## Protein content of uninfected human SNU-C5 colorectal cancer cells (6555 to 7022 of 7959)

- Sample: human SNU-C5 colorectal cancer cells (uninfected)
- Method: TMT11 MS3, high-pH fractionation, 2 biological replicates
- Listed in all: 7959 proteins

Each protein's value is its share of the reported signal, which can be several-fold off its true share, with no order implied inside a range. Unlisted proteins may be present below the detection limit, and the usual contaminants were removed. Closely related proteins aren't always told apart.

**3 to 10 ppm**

| symbol | protein name |
| --- | --- |
| ABCG2 | Broad substrate specificity ATP-binding cassette transporter ABCG2 |
| ABHD17A | Alpha/beta hydrolase domain-containing protein 17A |
| ABTB2 | Ankyrin repeat and BTB/POZ domain-containing protein 2 |
| ACACB | Acetyl-CoA carboxylase 2 |
| ACD | Adrenocortical dysplasia protein homolog |
| ACOX3 | Peroxisomal acyl-coenzyme A oxidase 3 |
| ADCY3 | Adenylate cyclase type 3 |
| AFG1L | AFG1-like ATPase |
| AGA | N(4)-(beta-N-acetylglucosaminyl)-L-asparaginase |
| AHDC1 | Transcription factor Gibbin |
| AKR1B1 | Aldo-keto reductase family 1 member B1 |
| ALDH3A1 | Aldehyde dehydrogenase, dimeric NADP-preferring |
| ALKBH8 | tRNA (carboxymethyluridine(34)-5-O)-methyltransferase ALKBH8 |
| AMER1 | APC membrane recruitment protein 1 |
| AMPD3 | AMP deaminase 3 |
| ANK2 | Ankyrin-2 |
| ANKRD16 | Ankyrin repeat domain-containing protein 16 |
| ANKRD27 | Ankyrin repeat domain-containing protein 27 |
| ANTKMT | Adenine nucleotide translocase lysine N-methyltransferase |
| APEX2 | DNA-(apurinic or apyrimidinic site) endonuclease 2 |
| APH1A | Gamma-secretase subunit APH-1A |
| APPBP2 | Amyloid protein-binding protein 2 |
| ARAP2 | Arf-GAP with Rho-GAP domain, ANK repeat and PH domain-containing protein 2 |
| ARHGAP23 | Rho GTPase-activating protein 23 |
| ARHGAP26 | Rho GTPase-activating protein 26 |
| ARHGEF26 | Rho guanine nucleotide exchange factor 26 |
| ARHGEF6 | Rho guanine nucleotide exchange factor 6 |
| ARID4A | AT-rich interactive domain-containing protein 4A |
| ARL6IP4 | ADP-ribosylation factor-like protein 6-interacting protein 4 |
| ASF1A | Histone chaperone ASF1A |
| ATF1 | Cyclic AMP-dependent transcription factor ATF-1 |
| ATG13 | Autophagy-related protein 13 |
| ATP13A2 | Polyamine-transporting ATPase 13A2 |
| ATP4A | Potassium-transporting ATPase alpha chain 1 |
| ATP8B1 | Phospholipid-transporting ATPase IC |
| BBC3 | Bcl-2-binding component 3, isoforms 1/2 |
| BBLN | Bublin coiled-coil protein |
| BCL2L2 | Bcl-2-like protein 2 |
| BCL7A | B-cell CLL/lymphoma 7 protein family member A |
| BCLAF3 | BCLAF1 and THRAP3 family member 3 |
| BLOC1S4 | Biogenesis of lysosome-related organelles complex 1 subunit 4 |
| BMPR1A | Bone morphogenetic protein receptor type-1A |
| BORCS8 | BLOC-1-related complex subunit 8 |
| BPGM | Bisphosphoglycerate mutase |
| BTBD9 | BTB/POZ domain-containing protein 9 |
| BTG3 | Protein BTG3 |
| C11orf52 | Uncharacterized protein C11orf52 |
| C2CD2L | Phospholipid transfer protein C2CD2L |
| C9orf40 | Uncharacterized protein C9orf40 |
| C9orf85 | Uncharacterized protein C9orf85 |
| CAPN15 | Calpain-15 |
| CBARP | Voltage-dependent calcium channel beta subunit-associated regulatory protein |
| CBLC | E3 ubiquitin-protein ligase CBL-C |
| CCDC127 | Coiled-coil domain-containing protein 127 |
| CCDC61 | Centrosomal protein CCDC61 |
| CCNYL1 | Cyclin-Y-like protein 1 |
| CCP110 | Centriolar coiled-coil protein of 110 kDa |
| CD58 | Lymphocyte function-associated antigen 3 |
| CDC42SE1 | CDC42 small effector protein 1 |
| CDC7 | Cell division cycle 7-related protein kinase |
| CDCA7 | Cell division cycle-associated protein 7 |
| CDKN1B | Cyclin-dependent kinase inhibitor 1B |
| CELF2 | CUGBP Elav-like family member 2 |
| CENPO | Centromere protein O |
| CENPT | Centromere protein T |
| CEP152 | Centrosomal protein of 152 kDa |
| CHSY1 | Chondroitin sulfate synthase 1 |
| CLSTN1 | Calsyntenin-1 |
| CMPK2 | UMP-CMP kinase 2, mitochondrial |
| CNNM2 | Metal transporter CNNM2 |
| COL13A1 | Collagen alpha-1(XIII) chain |
| CPEB4 | Cytoplasmic polyadenylation element-binding protein 4 |
| CPNE7 | Copine-7 |
| CRADD | Death domain-containing protein CRADD |
| CRCP | DNA-directed RNA polymerase III subunit RPC9 |
| CROCC | Rootletin |
| CSF1 | Macrophage colony-stimulating factor 1 |
| CTC1 | CST complex subunit CTC1 |
| CTH | Cystathionine gamma-lyase |
| CTIF | CBP80/20-dependent translation initiation factor |
| CUTC | Copper homeostasis protein cutC homolog |
| CYBA | Cytochrome b-245 light chain |
| CYTH2 | Cytohesin-2 |
| CYTH3 | Cytohesin-3 |
| DALRD3 | DALR anticodon-binding domain-containing protein 3 |
| DCAF12 | DDB1- and CUL4-associated factor 12 |
| DCAF5 | DDB1- and CUL4-associated factor 5 |
| DDX12P | Putative ATP-dependent DNA helicase DDX12 |
| DDX59 | Probable ATP-dependent RNA helicase DDX59 |
| DDX60L | Probable ATP-dependent RNA helicase DDX60-like |
| DENND2B | DENN domain-containing protein 2B |
| DEPDC1 | DEP domain-containing protein 1A |
| DEPDC5 | GATOR1 complex protein DEPDC5 |
| DEPDC7 | DEP domain-containing protein 7 |
| DERL2 | Derlin-2 |
| DERPC | Decreased expression in renal and prostate cancer protein |
| DHDDS | Dehydrodolichyl diphosphate synthase complex subunit DHDDS |
| DHX58 | ATP-dependent RNA helicase DHX58 |
| DNM3 | Dynamin-3 |
| DOCK2 | Dedicator of cytokinesis protein 2 |
| DOCK4 | Dedicator of cytokinesis protein 4 |
| DOCK6 | Dedicator of cytokinesis protein 6 |
| DOCK8 | Dedicator of cytokinesis protein 8 |
| DOK1 | Docking protein 1 |
| DPP7 | Dipeptidyl peptidase 2 |
| DPP8 | Dipeptidyl peptidase 8 |
| DSE | Dermatan-sulfate epimerase |
| DTX2 | Probable E3 ubiquitin-protein ligase DTX2 |
| DUSP14 | Dual specificity protein phosphatase 14 |
| DUSP6 | Dual specificity protein phosphatase 6 |
| DYNC2I2 | Cytoplasmic dynein 2 intermediate chain 2 |
| E2F3 | Transcription factor E2F3 |
| EEPD1 | Endonuclease/exonuclease/phosphatase family domain-containing protein 1 |
| EFCAB14 | EF-hand calcium-binding domain-containing protein 14 |
| EHHADH | Peroxisomal bifunctional enzyme |
| EIF2AK1 | Eukaryotic translation initiation factor 2-alpha kinase 1 |
| ELF3 | ETS-related transcription factor Elf-3 |
| EPAS1 | Endothelial PAS domain-containing protein 1 |
| EPHB4 | Ephrin type-B receptor 4 |
| ERCC8 | DNA excision repair protein ERCC-8 |
| FAAP100 | Fanconi anemia core complex-associated protein 100 |
| FAM110C | Protein FAM110C |
| FAM120B | Constitutive coactivator of peroxisome proliferator-activated receptor gamma |
| FAM120C | Constitutive coactivator of PPAR-gamma-like protein 2 |
| FAM133B | Protein FAM133B |
| FAM174B | Membrane protein FAM174B |
| FAM210B | Protein FAM210B, mitochondrial |
| FAM241A | Uncharacterized protein FAM241A |
| FAM241B | Protein FAM241B |
| FAM89B | Leucine repeat adapter protein 25 |
| FBRS | Probable fibrosin-1 |
| FBXL12 | F-box/LRR-repeat protein 12 |
| FBXL19 | F-box/LRR-repeat protein 19 |
| FBXL3 | F-box/LRR-repeat protein 3 |
| FBXO38 | F-box only protein 38 |
| FBXW8 | F-box/WD repeat-containing protein 8 |
| FCHSD2 | F-BAR and double SH3 domains protein 2 |
| FEM1C | Protein fem-1 homolog C |
| FHIP2B | FHF complex subunit HOOK-interacting protein 2B |
| FKBP7 | Peptidyl-prolyl cis-trans isomerase FKBP7 |
| FKBPL | FK506-binding protein-like |
| FKRP | Ribitol 5-phosphate transferase FKRP |
| FLCN | Folliculin |
| FOXJ3 | Forkhead box protein J3 |
| FOXM1 | Forkhead box protein M1 |
| FOXP1 | Forkhead box protein P1 |
| FUT6 | 4-galactosyl-N-acetylglucosaminide 3-alpha-L-fucosyltransferase FUT6 |
| G6PC3 | Glucose-6-phosphatase 3 |
| GAB1 | GRB2-associated-binding protein 1 |
| GALNS | N-acetylgalactosamine-6-sulfatase |
| GARRE1 | Granule associated Rac and RHOG effector protein 1 |
| GAS2L1 | GAS2-like protein 1 |
| GATA6 | Transcription factor GATA-6 |
| GBA2 | Non-lysosomal glucosylceramidase |
| GDPD1 | Lysophospholipase D GDPD1 |
| GEN1 | Flap endonuclease GEN homolog 1 |
| GFAP | Glial fibrillary acidic protein |
| GGACT | Gamma-glutamylaminecyclotransferase |
| GK3 | Glycerol kinase 3 |
| GNPTG | N-acetylglucosamine-1-phosphotransferase subunit gamma |
| GYS2 | Glycogen [starch] synthase, liver |
| GZF1 | GDNF-inducible zinc finger protein 1 |
| HERC6 | Probable E3 ubiquitin-protein ligase HERC6 |
| HERPUD1 | Homocysteine-responsive endoplasmic reticulum-resident ubiquitin-like domain member 1 protein |
| HGSNAT | Heparan-alpha-glucosaminide N-acetyltransferase |
| HLA-F | HLA class I histocompatibility antigen, alpha chain F |
| HMOX1 | Heme oxygenase 1 |
| HOMER2 | Homer protein homolog 2 |
| HOXB4 | Homeobox protein Hox-B4 |
| HSPA1L | Heat shock 70 kDa protein 1-like |
| HTRA2 | Serine protease HTRA2, mitochondrial |
| HYCC2 | Hyccin 2 |
| IFFO2 | Intermediate filament family orphan 2 |
| IFIT1 | Antiviral innate immune response effector IFIT1 |
| IFT140 | Intraflagellar transport protein 140 homolog |
| IGF1R | Insulin-like growth factor 1 receptor |
| ILRUN | Protein ILRUN |
| INAVA | Innate immunity activator protein |
| IQCB1 | IQ calmodulin-binding motif-containing protein 1 |
| ITFG1 | T-cell immunomodulatory protein |
| ITGA1 | Integrin alpha-1 |
| JADE1 | Protein Jade-1 |
| JUN | Transcription factor Jun |
| KANSL1 | KAT8 regulatory NSL complex subunit 1 |
| KBTBD6 | Kelch repeat and BTB domain-containing protein 6 |
| KCNH1 | Voltage-gated delayed rectifier potassium channel KCNH1 |
| KDM5A | Lysine-specific demethylase 5A |
| KIAA0930 | Uncharacterized protein KIAA0930 |
| KIAA1217 | Sickle tail protein homolog |
| KIF1A | Kinesin-like protein KIF1A |
| KLF10 | Krueppel-like factor 10 |
| KLF4 | Krueppel-like factor 4 |
| KLHL11 | Kelch-like protein 11 |
| KLHL22 | Kelch-like protein 22 |
| KLHL36 | Kelch-like protein 36 |
| KPTN | KICSTOR complex protein kaptin |
| KRIT1 | Krev interaction trapped protein 1 |
| KRTCAP3 | Keratinocyte-associated protein 3 |
| LAMA1 | Laminin subunit alpha-1 |
| LCOR | Ligand-dependent corepressor |
| LIN37 | Protein lin-37 homolog |
| LMTK2 | Serine/threonine-protein kinase LMTK2 |
| LPXN | Leupaxin |
| LRG1 | Leucine-rich alpha-2-glycoprotein |
| LRRC14 | Leucine-rich repeat-containing protein 14 |
| LRRC8C | Volume-regulated anion channel subunit LRRC8C |
| LXN | Latexin |
| LYSMD1 | LysM and putative peptidoglycan-binding domain-containing protein 1 |
| LYSMD3 | LysM and putative peptidoglycan-binding domain-containing protein 3 |
| MAF1 | Repressor of RNA polymerase III transcription MAF1 homolog |
| MAML2 | Mastermind-like protein 2 |
| MAOB | Amine oxidase [flavin-containing] B |
| MAP1LC3A | Microtubule-associated protein 1 light chain 3 alpha |
| MAP3K1 | Mitogen-activated protein kinase kinase kinase 1 |
| MAP3K11 | Mitogen-activated protein kinase kinase kinase 11 |
| MAP3K5 | Mitogen-activated protein kinase kinase kinase 5 |
| MAP4K2 | Mitogen-activated protein kinase kinase kinase kinase 2 |
| MAPDA | N6-Methyl-AMP deaminase |
| MAPK7 | Mitogen-activated protein kinase 7 |
| MARVELD2 | MARVEL domain-containing protein 2 |
| MBTPS2 | Membrane-bound transcription factor site-2 protease |
| MCL1 | Induced myeloid leukemia cell differentiation protein Mcl-1 |
| MDM2 | E3 ubiquitin-protein ligase Mdm2 |
| MED26 | Mediator of RNA polymerase II transcription subunit 26 |
| METTL8 | tRNA N(3)-cytidine methyltransferase METTL8, mitochondrial |
| MFSD4B | Sodium-dependent glucose transporter 1 |
| MFSD5 | Molybdate-anion transporter |
| MIB2 | E3 ubiquitin-protein ligase MIB2 |
| MIER3 | Mesoderm induction early response protein 3 |
| MILR1 | Allergin-1 |
| MKRN1 | E3 ubiquitin-protein ligase makorin-1 |
| MLLT3 | Protein AF-9 |
| MLYCD | Malonyl-CoA decarboxylase, mitochondrial |
| MMACHC | Cyanocobalamin reductase / alkylcobalamin dealkylase |
| MMP14 | Matrix metalloproteinase-14 |
| MON1B | Vacuolar fusion protein MON1 homolog B |
| MREG | Melanoregulin |
| MSL2 | E3 ubiquitin-protein ligase MSL2 |
| MT-CYB | Cytochrome b |
| MT1X | Metallothionein-1X |
| MTBP | Mdm2-binding protein |
| MUC4 | Mucin-4 |
| MXRA7 | Matrix-remodeling-associated protein 7 |
| MYC | Myc proto-oncogene protein |
| MYORG | Myogenesis-regulating glycosidase |
| NAA38 | N-alpha-acetyltransferase 38, NatC auxiliary subunit |
| NAA80 | N-alpha-acetyltransferase 80 |
| NADK | NAD kinase |
| NADSYN1 | Glutamine-dependent NAD(+) synthetase |
| NBEA | Neurobeachin |
| NCBP2AS2 | Protein NCBP2AS2 |
| NCOA1 | Nuclear receptor coactivator 1 |
| NCOA2 | Nuclear receptor coactivator 2 |
| NDFIP2 | NEDD4 family-interacting protein 2 |
| NEBL | Nebulette |
| NEK4 | Serine/threonine-protein kinase Nek4 |
| NEK6 | Serine/threonine-protein kinase Nek6 |
| NFATC3 | Nuclear factor of activated T-cells, cytoplasmic 3 |
| NFIL3 | Nuclear factor interleukin-3-regulated protein |
| NFIX | Nuclear factor 1 X-type |
| NIBAN1 | Protein Niban 1 |
| NPEPL1 | Probable aminopeptidase NPEPL1 |
| NSUN3 | tRNA (cytosine(34)-C(5))-methyltransferase, mitochondrial |
| NTAN1 | Protein N-terminal asparagine amidohydrolase |
| NTHL1 | Endonuclease III-like protein 1 |
| NUDT14 | Uridine diphosphate glucose pyrophosphatase NUDT14 |
| NUDT4 | Diphosphoinositol polyphosphate phosphohydrolase 2 |
| NUDT6 | Nucleoside diphosphate-linked moiety X motif 6 |
| NUMBL | Numb-like protein |
| OPHN1 | Oligophrenin-1 |
| OSBPL6 | Oxysterol-binding protein-related protein 6 |
| PAAT | ATPase PAAT |
| PABIR1 | PPP2R1A-PPP2R2A-interacting phosphatase regulator 1 |
| PAQR7 | Membrane progestin receptor alpha |
| PARD3B | Partitioning defective 3 homolog B |
| PASK | PAS domain-containing serine/threonine-protein kinase |
| PBRM1 | Protein polybromo-1 |
| PBXIP1 | Pre-B-cell leukemia transcription factor-interacting protein 1 |
| PCCA | Propionyl-CoA carboxylase alpha chain, mitochondrial |
| PCGF2 | Polycomb group RING finger protein 2 |
| PCNX3 | Pecanex-like protein 3 |
| PCSK9 | Proprotein convertase subtilisin/kexin type 9 |
| PDCL | Phosducin-like protein |
| PDE6D | Retinal rod rhodopsin-sensitive cGMP 3',5'-cyclic phosphodiesterase subunit delta |
| PDSS1 | All trans-polyprenyl-diphosphate synthase PDSS1 |
| PECR | Peroxisomal trans-2-enoyl-CoA reductase |
| PET100 | Protein PET100 homolog, mitochondrial |
| PET117 | Protein PET117 homolog, mitochondrial |
| PGK2 | Phosphoglycerate kinase 2 |
| PGM2L1 | Glucose 1,6-bisphosphate synthase |
| PGPEP1 | Pyroglutamyl-peptidase 1 |
| PHC1 | Polyhomeotic-like protein 1 |
| PHF20 | PHD finger protein 20 |
| PIGA | Phosphatidylinositol N-acetylglucosaminyltransferase subunit A |
| PIGW | Glucosaminyl-phosphatidylinositol-acyltransferase PIGW |
| PNPLA8 | Calcium-independent phospholipase A2-gamma |
| POC5 | Centrosomal protein POC5 |
| POLR1H | DNA-directed RNA polymerase I subunit RPA12 |
| PPM1H | Protein phosphatase 1H |
| PPP2R2D | Serine/threonine-protein phosphatase 2A 55 kDa regulatory subunit B delta isoform |
| PRELID3B | PRELI domain containing protein 3B |
| PROS1 | Vitamin K-dependent protein S |
| PTPMT1 | Phosphatidylglycerophosphatase and protein-tyrosine phosphatase 1 |
| PUSL1 | tRNA pseudouridine synthase-like 1 |
| PWWP2A | PWWP domain-containing protein 2A |
| PXK | PX domain-containing protein kinase-like protein |
| Q6ZSR9 | Uncharacterized protein FLJ45252 |
| RAB11FIP5 | Rab11 family-interacting protein 5 |
| RAD17 | Cell cycle checkpoint protein RAD17 |
| RAD9A | Cell cycle checkpoint control protein RAD9A |
| RALGPS2 | Ras-specific guanine nucleotide-releasing factor RalGPS2 |
| RASA2 | Ras GTPase-activating protein 2 |
| RASAL1 | RasGAP-activating-like protein 1 |
| RASEF | Ras and EF-hand domain-containing protein |
| RBM23 | Probable RNA-binding protein 23 |
| RBM24 | RNA-binding protein 24 |
| RBM41 | RNA-binding protein 41 |
| RDH10 | Retinol dehydrogenase 10 |
| RFX7 | DNA-binding protein RFX7 |
| RFXANK | DNA-binding protein RFXANK |
| RHBDD1 | Rhomboid-related protein 4 |
| RHOD | Rho-related GTP-binding protein RhoD |
| RIPK3 | Receptor-interacting serine/threonine-protein kinase 3 |
| RMI1 | RecQ-mediated genome instability protein 1 |
| RNF10 | E3 ubiquitin-protein ligase RNF10 |
| RNF141 | RING finger protein 141 |
| RNF166 | E3 ubiquitin-protein ligase RNF166 |
| RNF167 | E3 ubiquitin-protein ligase RNF167 |
| RNF168 | E3 ubiquitin-protein ligase RNF168 |
| RNF41 | E3 ubiquitin-protein ligase NRDP1 |
| RPP25 | Ribonuclease P protein subunit p25 |
| RUNDC1 | RUN domain-containing protein 1 |
| S100A8 | Protein S100-A8 |
| SARAF | Store-operated calcium entry-associated regulatory factor |
| SEMA3A | Semaphorin-3A |
| SEMA4B | Semaphorin-4B |
| SENP5 | Sentrin-specific protease 5 |
| SEPHS2 | Selenide, water dikinase 2 |
| SEPSECS | O-phosphoseryl-tRNA(Sec) selenium transferase |
| SFXN2 | Sideroflexin-2 |
| SGMS1 | Phosphatidylcholine:ceramide cholinephosphotransferase 1 |
| SH3BP5L | SH3 domain-binding protein 5-like |
| SHARPIN | Sharpin |
| SIAE | Sialate O-acetylesterase |
| SIAH1 | E3 ubiquitin-protein ligase SIAH1 |
| SIK3 | Serine/threonine-protein kinase SIK3 |
| SIPA1 | Signal-induced proliferation-associated protein 1 |
| SLC1A1 | Excitatory amino acid transporter 3 |
| SLC25A25 | Mitochondrial adenyl nucleotide antiporter SLC25A25 |
| SLC25A30 | Kidney mitochondrial carrier protein 1 |
| SLC2A13 | Proton myo-inositol cotransporter |
| SLC35D1 | Nucleotide sugar transporter SLC35D1 |
| SLC38A9 | Neutral amino acid transporter 9 |
| SLC39A8 | Metal cation symporter ZIP8 |
| SLC43A3 | Equilibrative nucleobase transporter 1 |
| SLC45A4 | Solute carrier family 45 member 4 |
| SLC49A4 | Solute carrier family 49 member 4 |
| SLFN5 | Schlafen family member 5 |
| SMCR8 | Guanine nucleotide exchange protein SMCR8 |
| SNAPC2 | snRNA-activating protein complex subunit 2 |
| SPINDOC | Spindlin interactor and repressor of chromatin-binding protein |
| SPNS1 | Protein spinster homolog 1 |
| SPRED2 | Sprouty-related, EVH1 domain-containing protein 2 |
| SPRY2 | Protein sprouty homolog 2 |
| SPTBN4 | Spectrin beta chain, non-erythrocytic 4 |
| SPTBN5 | Spectrin beta chain, non-erythrocytic 5 |
| SS18L1 | Calcium-responsive transactivator |
| STING1 | Stimulator of interferon genes protein |
| STK17A | Serine/threonine-protein kinase 17A |
| STK25 | Serine/threonine-protein kinase 25 |
| STX2 | Syntaxin-2 |
| SUPT20H | Transcription factor SPT20 homolog |
| SURF1 | Surfeit locus protein 1 |
| TAF13 | Transcription initiation factor TFIID subunit 13 |
| TC2N | Tandem C2 domains nuclear protein |
| TCF7L2 | Transcription factor 7-like 2 |
| TCHP | Trichoplein keratin filament-binding protein |
| TCP11L1 | T-complex protein 11-like protein 1 |
| TCTN3 | Tectonic-3 |
| TDRKH | Tudor and KH domain-containing protein |
| TEAD3 | Transcriptional enhancer factor TEF-5 |
| TEAD4 | Transcriptional enhancer factor TEF-3 |
| TENT2 | Poly(A) RNA polymerase GLD2 |
| TESC | Calcineurin B homologous protein 3 |
| TET2 | Methylcytosine dioxygenase TET2 |
| TEX2 | Testis-expressed protein 2 |
| TGDS | dTDP-D-glucose 4,6-dehydratase |
| TGFBR1 | TGF-beta receptor type-1 |
| TINF2 | TERF1-interacting nuclear factor 2 |
| TK2 | Thymidine kinase 2, mitochondrial |
| TLCD1 | TLC domain-containing protein 1 |
| TLL2 | Tolloid-like protein 2 |
| TMCC1 | Transmembrane and coiled-coil domains protein 1 |
| TMCO3 | Transmembrane and coiled-coil domain-containing protein 3 |
| TMEM126B | Complex I assembly factor TMEM126B, mitochondrial |
| TMEM135 | Transmembrane protein 135 |
| TMEM164 | Transmembrane protein 164 |
| TMEM17 | Transmembrane protein 17 |
| TMEM179B | Transmembrane protein 179B |
| TMEM19 | Transmembrane protein 19 |
| TMEM238 | Transmembrane protein 238 |
| TMEM88 | Transmembrane protein 88 |
| TNFRSF1A | Tumor necrosis factor receptor superfamily member 1A |
| TNFSF15 | Tumor necrosis factor ligand superfamily member 15 |
| TNRC6C | Trinucleotide repeat-containing gene 6C protein |
| TNS2 | Tensin-2 |
| TPRA1 | Transmembrane protein adipocyte-associated 1 |
| TRAIP | E3 ubiquitin-protein ligase TRAIP |
| TRAPPC2B | Trafficking protein particle complex subunit 2B |
| TRIM13 | E3 ubiquitin-protein ligase TRIM13 |
| TRIM27 | Zinc finger protein RFP |
| TRIM36 | E3 ubiquitin-protein ligase TRIM36 |
| TRIM68 | E3 ubiquitin-protein ligase TRIM68 |
| TRPM4 | Transient receptor potential cation channel subfamily M member 4 |
| TRPT1 | tRNA 2'-phosphotransferase 1 |
| TSC22D4 | TSC22 domain family protein 4 |
| TSPAN13 | Tetraspanin-13 |
| TSPAN14 | Tetraspanin-14 |
| TSPAN9 | Tetraspanin-9 |
| TTC38 | Tetratricopeptide repeat protein 38 |
| TUBA8 | Tubulin alpha-8 chain |
| TUBAL3 | Tubulin alpha chain-like 3 |
| TUBB4A | Tubulin beta-4A chain |
| UBA7 | Ubiquitin-like modifier-activating enzyme 7 |
| UBE2W | Ubiquitin-conjugating enzyme E2 W |
| UBOX5 | RING finger protein 37 |
| UBTD1 | Ubiquitin domain-containing protein 1 |
| UBXN2B | UBX domain-containing protein 2B |
| USP12 | Ubiquitin carboxyl-terminal hydrolase 12 |
| USP37 | Ubiquitin carboxyl-terminal hydrolase 37 |
| USP40 | Ubiquitin carboxyl-terminal hydrolase 40 |
| USP53 | Ubiquitin carboxyl-terminal hydrolase 53 |
| VPS37C | Vacuolar protein sorting-associated protein 37C |
| VRK3 | Serine/threonine-protein kinase VRK3 |
| WDR54 | WD repeat-containing protein 54 |
| WDR83 | WD repeat domain-containing protein 83 |
| WDTC1 | WD and tetratricopeptide repeats protein 1 |
| WHAMM | WASP homolog-associated protein with actin, membranes and microtubules |
| WWC2 | Protein WWC2 |
| WWP1 | NEDD4-like E3 ubiquitin-protein ligase WWP1 |
| YJU2B | Probable splicing factor YJU2B |
| YY1AP1 | YY1-associated protein 1 |
| ZBTB24 | Zinc finger and BTB domain-containing protein 24 |
| ZBTB40 | Zinc finger and BTB domain-containing protein 40 |
| ZCCHC2 | Zinc finger CCHC domain-containing protein 2 |
| ZFAND3 | AN1-type zinc finger protein 3 |
| ZFP14 | Zinc finger protein 14 homolog |
| ZFX | Zinc finger X-chromosomal protein |
| ZHX1 | Zinc fingers and homeoboxes protein 1 |
| ZMIZ2 | Zinc finger MIZ domain-containing protein 2 |
| ZNF117 | Zinc finger protein 117 |
| ZNF181 | Zinc finger protein 181 |
| ZNF214 | Zinc finger protein 214 |
| ZNF264 | Zinc finger protein 264 |
| ZNF410 | Zinc finger protein 410 |
| ZNF446 | Zinc finger protein 446 |
| ZNF484 | Zinc finger protein 484 |
| ZNF511 | Zinc finger protein 511 |
| ZNF532 | Zinc finger protein 532 |
| ZNF581 | Zinc finger protein 581 |
| ZNF594 | Zinc finger protein 594 |
| ZNF670 | Zinc finger protein 670 |
| ZNF701 | Zinc finger protein 701 |
| ZNF800 | Zinc finger protein 800 |
| ZNF888 | Zinc finger protein 888 |
| ZNHIT3 | Zinc finger HIT domain-containing protein 3 |
| ZSCAN26 | Zinc finger and SCAN domain-containing protein 26 |
| ZSWIM8 | Zinc finger SWIM domain-containing protein 8 |